**Nucleoid-fraction proteome of Mycoplasma gallisepticum S6 grown in axenic culture**

Mycoplasma gallisepticum is a wall-less bacterium with a reduced genome that causes chronic respiratory disease in birds. Its nucleoid, the compacted chromosome with its bound proteins, was isolated by sucrose density gradient centrifugation from exponentially growing cultures with synchronized division that had not been passed through host cells. The aim was to catalogue DNA-binding and nucleoid-associated proteins, which may help coordinate gene expression in an organism with few transcription factors.

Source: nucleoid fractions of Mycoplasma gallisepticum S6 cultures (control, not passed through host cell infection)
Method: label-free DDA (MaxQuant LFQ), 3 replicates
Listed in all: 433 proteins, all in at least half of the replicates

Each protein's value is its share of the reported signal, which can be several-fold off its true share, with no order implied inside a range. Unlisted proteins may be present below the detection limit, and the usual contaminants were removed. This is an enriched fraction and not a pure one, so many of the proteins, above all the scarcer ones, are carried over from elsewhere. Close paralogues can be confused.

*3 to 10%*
gene	protein_name
clpB	ClpB chaperone
dnaK	Chaperone protein DnaK
GCW_00170	Lipoprotein
GCW_01885	Chromosome segregation ATPase Smc
GCW_03135	Cytadherence high molecular weight protein 1
hlp3	Cytadherence high molecular weight protein 3
plpA	Fibronectin-binding protein
topJ	EAGR-box protein, DnaJ-like protein, may be involved in terminal organelle assembly

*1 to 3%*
gene	name
crmA	Cytadherence protein A
gapA	Adhesin
GCW_01845	Cytadherence-associated protein
GCW_01890	ATP synthase B/B CF(0)
GCW_03045	Lipoprotein
GCW_03170	Lipoprotein
GCW_03350	VlhA.3.03 variable lipoprotein family protein
GCW_03380	Bmp domain-containing protein
groEL	60 kDa chaperonin
hlp2	Cytadherence high molecular weight protein 2
hup_1	Histone-like DNA-binding superfamily protein
hup_2	Histone-like DNA-binding superfamily protein
pepA	Peptidase M17
ppa	Inorganic pyrophosphatase
rpoA	DNA-directed RNA polymerase subunit alpha
rpoB	DNA-directed RNA polymerase subunit beta
rpoC	DNA-directed RNA polymerase subunit beta

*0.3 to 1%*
gene	name
acoA	Pyruvate dehydrogenase E1 component subunit alpha
acpS	Holo-[acyl-carrier-protein] synthase
asnC	Asparagine--tRNA ligase
dnaJ_6	Molecular chaperone DnaJ
eno	Enolase
eutD	Phosphotransacetylase
gapd	Glyceraldehyde-3-phosphate dehydrogenase
GCW_00085	Ferritin
GCW_00980	Lipoprotein
GCW_01415	Uncharacterized protein
GCW_01545	Uncharacterized protein
GCW_01795	Uncharacterized protein
GCW_02930	Lipoprotein
GCW_02965	PDxFFG protein
GCW_03165	DUF3713 domain-containing protein
GCW_91851	Uncharacterized protein
GCW_91852	Uncharacterized protein
greA	Transcription elongation factor GreA
gyrA	DNA gyrase subunit A
oppA	Peptide ABC transporter substrate-bindingprotein
pykF	Pyruvate kinase
rpoD	RNA polymerase sigma factor SigA
rpsB	30S ribosomal protein S2

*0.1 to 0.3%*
gene_name	name
aceF	Dihydrolipoamide acetyltransferase component of pyruvate dehydrogenase complex
acoB	Pyruvate dehydrogenase E1 subunit beta
arcA_2	Arginine deiminase
argS	Arginine--tRNA ligase
cpsG	Phosphohexomutase/phosphomannomutase
dnaJ	Molecular chaperone DnaJ
dut	Deoxyuridine 5-triphosphate nucleotidohydrolase
ftsH	ATP-dependent zinc metalloprotease FtsH
GCW_00080	Putative peptidase (DUF31)
GCW_00640	Lipoprotein_10 domain-containing protein
GCW_00850	Lipoprotein
GCW_00875	Lipoprotein
GCW_01555	HAD family hydrolase
GCW_01940	VlhA.1.01 variable lipoprotein family protein
GCW_02285	Lipoprotein
GCW_02540	Xaa-Pro aminopeptidase
GCW_02755	NADH oxidase
GCW_03120	Haloacid dehalogenase
GCW_03335	Variably expressed lipoprotein and hemagglutinin(VlhA) family protein
GCW_03690	DUF31 putative peptidase
GCW_03840	Transmembrane protein
gyrB	DNA gyrase subunit B
nusA	Transcription termination/antitermination protein NusA
pepC_1	Aminopeptidase
pepC_2	Aminopeptidase
pvpA	Phase-variant protein A (PvpA) domain-containingprotein
rplA	50S ribosomal protein L1
rplE	50S ribosomal protein L5
rplL	50S ribosomal protein L7/L12
rplW	50S ribosomal protein L23
rpmA	50S ribosomal protein L27
rpmH	50S ribosomal protein L34
rpmI	50S ribosomal protein L35
rpoE	DNA-directed RNA polymerase subunit delta
rpsL	30S ribosomal protein S12
rpsT	30S ribosomal protein S20
ssb	Single-stranded DNA-binding protein
tktA_1	Transketolase
tuf	Elongation factor Tu
ugpC	sn-glycerol-3-phosphate ABC transporterATP-binding protein
vlhA	Mycoplasma hemagglutinin VlhA
vlhA.2.02	VlhA.2.02 variable lipoprotein family protein

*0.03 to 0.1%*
gene_name	protein
atpD_1	ATP synthase subunit beta
csn1	CRISPR-associated endonuclease Cas9
dnaJ_5	Molecular chaperone DnaJ
dppD	Peptide ABC transporter ATP-binding protein
dppF	Peptide ABC transporter ATP-binding protein
GCW_00175	Nuclease
GCW_00450	mRNA degradation ribonucleases J1/J2
GCW_00700	Putative inner membrane peptidase
GCW_00900	Uncharacterized protein
GCW_01145	VlhA.3.03 variable lipoprotein family protein
GCW_01155	VlhA.1.01 variable lipoprotein family protein
GCW_01230	Glutamine amidotransferase
GCW_01260	Uncharacterized protein
GCW_01450	Lipoprotein
GCW_01540	Uncharacterized protein
GCW_01705	DUF31 domain-containing protein
GCW_01810	Uncharacterized protein
GCW_01895	Esterase
GCW_02095	DUF3196 domain-containing protein
GCW_02295	Putative membrane protein LemA
GCW_02685	Uncharacterized protein
GCW_02800	Dihydroxyacetone kinase, DAK2 domain fusion protein YloV
GCW_03230	Putative ribosomal protein
GCW_03440	Lipoprotein
GCW_03685	DUF31 domain-containing protein
GCW_03805	ATPase AAA
GCW_03860	Uncharacterized protein
GCW_03885	M-domain IgG blocking protein
GCW_03900	Putative peptidase (DUF31)
GCW_03935	Helicase SNF2
GCW_03965	Putative peptidase (DUF31)
GCW_92794	N-acetylmuramoyl-L-alanine amidase
grpE	Protein GrpE
hatA	High affinity transport system protein
hrcA	Heat-inducible transcription repressor HrcA
ileS	Isoleucine--tRNA ligase
lon	Lon protease
mraZ	Transcriptional regulator MraZ
osmC_2	Peroxyredoxin osmC-like protein
parC	DNA topoisomerase (ATP-hydrolyzing)
parE	DNA topoisomerase 4 subunit B
potD	Spermidine/putrescine ABC transportersubstrate-binding protein
ptsA	Phosphoenolpyruvate-protein phosphotransferase
ptsG_1	PTS sugar transporter
rnj	Ribonuclease J
rplC	50S ribosomal protein L3
rplD	50S ribosomal protein L4
rplQ	50S ribosomal protein L17
rplR	50S ribosomal protein L18
rplS	50S ribosomal protein L19
rplV	50S ribosomal protein L22
rpmE	50S ribosomal protein L31
rpmF	50S ribosomal protein L32
rpmG	50S ribosomal protein L33
rpsC	30S ribosomal protein S3
rpsD	30S ribosomal protein S4
rpsE	30S ribosomal protein S5
rpsF	30S ribosomal protein S6
rpsI	30S ribosomal protein S9
rpsJ	30S ribosomal protein S10
rpsM	30S ribosomal protein S13
rpsO	30S ribosomal protein S15
rpsP	30S ribosomal protein S16
secA	Protein translocase subunit SecA
secE	Preprotein translocase subunit SecE
sufB	Fe-S cluster assembly protein SufB
sufC	ABC transporter ATP-binding protein
tig	Trigger factor
topA	DNA topoisomerase 1
uvrA	UvrABC system protein A
vlhA.2.01	VlhA.2.01 variable lipoprotein family protein

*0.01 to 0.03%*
symbol	protein_name
atpF	ATP synthase subunit b
cdd	Cytidine deaminase
dnaJ_4	Molecular chaperone DnaJ
dnaJ_7	Molecular chaperone DnaJ
dnaX	DNA polymerase III subunit gamma/tau
dppC	Peptide ABC transporter permease
dps	DNA-binding ferritin-like protein
fusA	Elongation factor G
GCW_00525	Peptidase S8
GCW_00580	Mutator family transposase
GCW_00595	Serine protease
GCW_00650	Uncharacterized protein
GCW_00725	Probable transcriptional regulatory protein GCW_00725
GCW_00960	Peptidase S8
GCW_01010	Trigger-factor-like protein, SurA N-terminal domain
GCW_01355	Uncharacterized protein
GCW_01385	Uncharacterized protein
GCW_01535	Flavodoxin
GCW_01625	Multidrug ABC transporter ATP-binding protein
GCW_01850	Uncharacterized protein
GCW_02035	dUTPase
GCW_02185	SAM-dependent methyltransferase
GCW_02275	DivIVA domain-containing protein
GCW_02370	Phage abortive infection protein
GCW_02430	VlhA.1.05 variable lipoprotein family protein
GCW_02585	Uncharacterized protein
GCW_02645	GntR family HTH transcriptional regulator
GCW_02855	RNA helicase
GCW_03345	VlhA.1.06 variable lipoprotein family protein
GCW_03360	VlhA.1.01 variable lipoprotein family protein
GCW_03400	Uncharacterized protein
GCW_03660	ATP synthase gamma chain
GCW_03750	Uncharacterized protein
GCW_03865	DUF308 domain-containing protein
GCW_03945	Procyclic acidic repetitive protein (PARP), M-domain IgG blocking protein
GCW_03985	Procyclic acidic repetitive protein, M-domain IgG blocking protein
GCW_03990	M-domain IgG blocking protein
GCW_04000	Aldehyde dehydrogenase
GCW_90995	Heme chaperone HemW
GCW_91202	Mycoplasma lipoprotein C-terminal domain-containing protein
GCW_91278	Uncharacterized protein
GCW_91421	Mycoplasma lipoprotein central domain-containing protein
infC	Translation initiation factor IF-3
ispF	2-C-methyl-D-erythritol 2,4-cyclodiphosphate synthase
ispG	4-hydroxy-3-methylbut-2-en-1-yl diphosphate synthase (flavodoxin)
ldh	Lactate dehydrogenase
licA	Choline kinase
metG_2	Methionine--tRNA ligase
mgc2	p32 adhesin
nadD	Probable nicotinate-nucleotide adenylyltransferase
nusG	Transcription termination/antitermination protein NusG
osmC	Organic hydroperoxide resistance protein
plsC	1-acyl-sn-glycerol-3-phosphate acyltransferase
prsA	Ribose-phosphate pyrophosphokinase
rplB	50S ribosomal protein L2
rplF	50S ribosomal protein L6
rplK	50S ribosomal protein L11
rplM	50S ribosomal protein L13
rplN	50S ribosomal protein L14
rplP	50S ribosomal protein L16
rplX	50S ribosomal protein L24
rpmB	50S ribosomal protein L28
rpmC	50S ribosomal protein L29
rpmJ	50S ribosomal protein L36
rpsG	30S ribosomal protein S7
rpsH	30S ribosomal protein S8
rpsN	30S ribosomal protein S14 type Z
rpsQ	30S ribosomal protein S17
rpsR	30S ribosomal protein S18
rpsS	30S ribosomal protein S19
rpsU	30S ribosomal protein S21
scpA	Segregation and condensation protein A
scpB	Segregation and condensation protein B
smc	Chromosome partition protein Smc
spoT	Guanosine polyphosphate pyrophosphohydrolase

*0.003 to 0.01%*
gene	name
ach1	Acetyl-CoA hydrolase
alaS	Alanine--tRNA ligase
atpG	ATP synthase gamma chain
cbiO	Energy-coupling factor transporter ATP-binding protein EcfA
cysP	Peptidase C1, IgG cleavage protease
dnaA	Chromosomal replication initiator protein DnaA
dnaB	DNA helicase
dppB	ABC transporter permease
frr	Ribosome-recycling factor
fruB	Phosphocarrier protein HPr
fur	Inorganic ion uptake regulation protein, transcription factor
gatB	Aspartyl/glutamyl-tRNA(Asn/Gln) amidotransferase subunit B
GCW_00510	Heavy metal transporter CzcA
GCW_00800	Uncharacterized protein
GCW_00815	DUF1951 domain-containing protein
GCW_01085	Uncharacterized protein
GCW_01170	VlhA.3.08 variable lipoprotein family protein
GCW_01405	Uncharacterized protein
GCW_01430	Sugar ABC transporter ATP-binding protein
GCW_01520	M42 glutamyl-aminopeptidase family protein
GCW_01630	Multidrug ABC transporter permease
GCW_01920	VlhA.5.02 variable lipoprotein family protein
GCW_01960	VlhA.1.01 variable lipoprotein family protein
GCW_02180	NGG1p interacting factor 3
GCW_02300	AAA ATPase containing von Willebrand factor type A (VWA) domain
GCW_02355	Type I restriction endonuclease subunit M
GCW_02405	VlhA.1.02 variable lipoprotein family protein
GCW_02495	Phospholipid-binding protein
GCW_02500	2,5-diketo-D-gluconic acid reductase
GCW_02510	Uncharacterized protein
GCW_02535	Uncharacterized protein
GCW_02650	Uncharacterized protein
GCW_02985	Prominin-like protein, eukaryotic transmembrane protein, stem-cell marker
GCW_03370	VlhA.3.06 variable lipoprotein family protein
GCW_03415	Septation ring formation regulator
GCW_03490	HAD family hydrolase
GCW_03585	Serine/threonine protein kinase
GCW_03620	AAA_31 domain-containing protein
GCW_03645	Mutator family transposase
GCW_03800	Peptidase S8
GCW_03845	Uncharacterized protein
GCW_03850	Uncharacterized protein
GCW_03940	Uncharacterized protein
GCW_03980	M-domain IgG blocking protein
GCW_04005	Metal-dependent phosphohydrolase
GCW_04035	Uncharacterized protein
GCW_92659	S-adenosylmethionine synthetase
glpO	Glycerol-3-phosphate dehydrogenase
holB	DNA polymerase III subunit delta
infB	Translation initiation factor IF-2
lpd	Dihydrolipoyl dehydrogenase
msrA	Peptide methionine sulfoxide reductase MsrA
nrdF	Ribonucleoside-diphosphate reductase
pgi	Glucose-6-phosphate isomerase
pgk	Phosphoglycerate kinase
plsX	Phosphate acyltransferase
potA	Spermidine/putrescine import ATP-binding protein PotA
pstS	Phosphate ABC transporter substrate-bindingprotein
putA	Glyceraldehyde-3-phosphate dehydrogenase
pyrH	Uridylate kinase
rnc	Ribonuclease 3
rnr	Ribonuclease R
rplI	50S ribosomal protein L9
rplJ	50S ribosomal protein L10
rplO	50S ribosomal protein L15
rpsK	30S ribosomal protein S11
secY	Protein translocase subunit SecY
tdk	Thymidine kinase
thiI	Probable tRNA sulfurtransferase
tpiA	Triosephosphate isomerase
truB	tRNA pseudouridine synthase B
trxA_2	Thioredoxin
tsf	Elongation factor Ts
vlhA.3.07	VlhA.3.07
ybeY	Endoribonuclease YbeY
ylxM	UPF0122 protein GCW_01005

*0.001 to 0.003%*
symbol	name
adk	Adenylate kinase
arcA_1	Arginine deiminase
atpA	F0F1 ATP synthase subunit alpha
atpC	ATP synthase epsilon chain
atpD_2	F0F1 ATP synthase subunit beta
atpH	ATP synthase subunit delta
azoR	FMN-dependent NADH-azoreductase
crmB	Cytadherence protein B
der	GTPase Der
disA	Diadenylate cyclase
dnaN	DNA polymerase III subunit beta
ffh	Signal recognition particle protein
ftsK	Cell division protein FtsK
gatA	Aspartyl/glutamyl-tRNA amidotransferase subunitA
gatC	Aspartyl/glutamyl-tRNA amidotransferase subunitC
GCW_00465	DNA polymerase III PolC domain protein
GCW_00555	Aromatic cluster surface protein
GCW_01100	Uncharacterized protein
GCW_01195	VlhA.1.01 variable lipoprotein family protein
GCW_01235	Esterase
GCW_01325	Phenylalanine--tRNA ligase beta subunit
GCW_01930	VlhA.1.01 variable lipoprotein family protein
GCW_02115	ABC transporter ATP-binding protein
GCW_02165	Uncharacterized protein
GCW_02390	VlhA.1.01 variable lipoprotein family protein
GCW_02455	VlhA.1.01 variable lipoprotein family protein
GCW_02505	Uncharacterized protein
GCW_02865	Membrane protein DUF1673
GCW_03125	Haloacid dehalogenase
GCW_03210	DNA polymerase III subunit delta
GCW_03480	Esterase
GCW_03740	Uncharacterized protein
GCW_03835	Uncharacterized protein
GCW_90556	Aromatic cluster surface protein
glyA	Serine hydroxymethyltransferase
glyS	Glycine--tRNA ligase
groES	10 kDa chaperonin
hpt	Hypoxanthine phosphoribosyltransferase
lig	DNA ligase
lysS	Lysine--tRNA ligase
mutM	Formamidopyrimidine-DNA glycosylase
nusB	Transcription termination factor NusB
parA	Chromosome partitioning protein ParA
pstB	Phosphate import ATP-binding protein PstB
rbfA	Ribosome-binding factor A
rny	Ribonuclease Y
rplT	50S ribosomal protein L20
rplU	50S ribosomal protein L21
tktA_2	Transketolase
tyrS	Tyrosine--tRNA ligase
uvrC	UvrABC system protein C
whiA	Probable cell division protein WhiA

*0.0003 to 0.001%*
gene_name	name
ackA	Acetate kinase
apt	Adenine phosphoribosyltransferase
asnA	Aspartate--ammonia ligase
crmC	Cytadherence protein C
cysS	Cysteine--tRNA ligase
def	Peptide deformylase
degV	Uncharacterized protein, DegV family
deoC_2	Deoxyribose-phosphate aldolase
deoD	Purine-nucleoside phosphorylase
efp	Elongation factor P
fruA	PTS fructose transporter subunit IIABC
GCW_00115	ABC transporter ATP-binding protein
GCW_00145	Dihydroxyacetone kinase
GCW_00420	DUF2470 domain-containing protein
GCW_01015	Single-stranded DNA-binding protein
GCW_01250	Uncharacterized protein
GCW_01440	Sugar ABC transporter permease
GCW_01870	PD-(D/E)XK endonuclease-like domain-containing protein
GCW_02075	Ribosomal processing cysteine protease Prp
GCW_02135	Calcineurin-like phosphoesterase
GCW_02160	Uncharacterized protein
GCW_02170	Nitrogen fixation protein
GCW_02340	Uncharacterized protein
GCW_02440	VlhA.1.01 variable lipoprotein family protein
GCW_02775	Deoxyguanosine kinase
GCW_02820	Exopolyphosphatase-related protein
GCW_02870	Histidine triad nucleotide-binding protein
GCW_03070	DUF31 domain-containing protein
GCW_03085	Ion channel protein
GCW_03485	Mg296 domain-containing protein
GCW_03605	MFS transporter
gmk	Guanylate kinase
hprK	HPr kinase/phosphorylase
lspA	Lipoprotein signal peptidase
msrB	Peptide methionine sulfoxide reductase MsrB
nrdA	Ribonucleoside-diphosphate reductase
pfkA	6-phosphofructokinase
ptc1	PP2C-like serine/threonine protein phosphatase
rnhC	Ribonuclease
rnpA	Ribonuclease P protein component
rpl33	50S ribosomal protein L33
salX	ATP-binding cassette domain of the transporters involved in export of lipoprotein and macrolide, and cell division protein
spxA	Regulatory protein
trkA	Potassium transporter
trkG	Cation transporter
trxA_1	Thioredoxin
upp	Uracil phosphoribosyltransferase
uvrB	UvrABC system protein B
valS	Valine--tRNA ligase

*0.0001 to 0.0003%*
symbol	name
cmk	Cytidylate kinase
dnaJ_2	Chaperone protein DnaJ
dxr	1-deoxy-D-xylulose 5-phosphate reductoisomerase
fba	Fructose-bisphosphate aldolase
GCW_01420	IgG-blocking protein M
GCW_01550	Polymerase/histidinol phosphatase N-terminal domain-containing protein
GCW_02805	Uncharacterized protein
GCW_03185	Sialidase
GCW_03240	Glycosyl transferase
GCW_03625	Uncharacterized protein
GCW_93851	Cytochrome B561, N terminal domain protein
gpmI	2,3-bisphosphoglycerate-independent phosphoglycerate mutase
nrdI	Protein NrdI
thrS	Threonine--tRNA ligase

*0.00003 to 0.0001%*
symbol	name
acpP	Acyl carrier protein
GCW_00685	Peptidase U32
GCW_02515	Transmembrane protein
pyrG	CTP synthase
trxB_1	Ferredoxin--NADP reductase
ybaB	Nucleoid-associated protein GCW_03390

Chromosome-associated proteins are prominent: the histone-like HU proteins, the condensin Smc, DNA gyrase subunit A, and the RNA polymerase core and sigma subunits together with GreA. The cytadherence proteins HMW1, HMW2 and HMW3 and the EAGR-box protein TopJ also rank very high. These belong to the attachment organelle cytoskeleton and likely co-sediment with the nucleoid, so the fraction is enriched rather than pure. The replicates are technical sample-preparation repeats, not independent cultures.